== Tgfb3 Transforming growth factor beta-3 proprotein, Mus musculus ==

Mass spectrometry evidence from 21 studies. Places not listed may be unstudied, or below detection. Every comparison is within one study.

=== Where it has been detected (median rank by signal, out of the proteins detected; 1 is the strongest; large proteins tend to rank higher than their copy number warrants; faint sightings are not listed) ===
• lung fibroblasts; rank 2100 of 7100 (1 study)
• MH22a cells; rank 2600 of 6300 (1 study)
• embryonic fibroblasts; rank 3200 of 7700 (7 studies, 2200 to 4800)
• kidney glomerulus; rank 4000 of 8800 (1 study)
• tenocytes; rank 4000 of 6200 (1 study)
• fibroblasts; rank 4600 of 7900 (1 study)
• podocytes; rank 4500 of 7400 (1 study)

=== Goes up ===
• trametinib plus nintedanib (3 days) vs untreated [secreted proteins in concentrated culture supernatant of mouse 9091 pancreatic cancer cells]: 4.2-fold (n=3)
• trametinib plus nintedanib (7 days) vs untreated [secreted proteins in concentrated culture supernatant of mouse 9091 pancreatic cancer cells]: 2.7-fold (n=3)
• Pkp2 conditional knockout vs control [right ventricle of mice]: 4-fold (n=5)

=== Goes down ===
• AICAR (0.5 mM, 6 h) vs untreated [conditioned serum-free medium of differentiated C2C12 myotubes]: 1.7-fold (n=5)
• day 3 vs day 0 of reprogramming, wild-type [mouse embryonic fibroblasts and early iPSC colonies during reprogramming with Yamanaka factors]: 5.2-fold (n=3)
• 450 mOsm/l medium vs 350 mOsm/l control, both at 37 °C [quiescent primary lung fibroblasts from mice, grown to confluence in culture]: 1.5-fold (n=2)
• tirapazamine-resistant subline (kept in 5 µM tirapazamine) vs parental line [mouse MH22a hepatoma cells]: 1.7-fold (n=3)
• BB94 vs DMSO [conditioned medium of cultured pancreatic cancer cells derived from KPCP mouse tumors]: 1.8-fold (n=3)

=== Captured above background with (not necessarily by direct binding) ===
• Twinkle-K320E-APEX2 vs empty vector [APEX2 proximity-labelling streptavidin pull-downs from mouse C2C12 myoblasts]: quantified only in K320E-APEX2 (n=3)

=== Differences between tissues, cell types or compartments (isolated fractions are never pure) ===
• brain capillary fraction vs whole brain lysate [Mus musculus]: 2.9-fold higher (n=4)
• cranial vs spinal motor neurons, both untreated at 0 h [Mus musculus]: 2.2-fold higher (n=2)